== VPS50 – Syndetin, Gallus gallus ==

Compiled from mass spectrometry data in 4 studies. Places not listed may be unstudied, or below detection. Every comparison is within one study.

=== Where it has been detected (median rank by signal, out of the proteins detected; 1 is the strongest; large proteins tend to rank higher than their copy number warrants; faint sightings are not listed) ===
• DT40 cells [no. 2200 of 5100 (2 studies, 2000 to 2400)]
• brain [no. 3500 of 6300 (1 study)]
• bursa of Fabricius (Gallus gallus with Reticuloendotheliosis virus) [no. 3700 of 5600 (1 study)]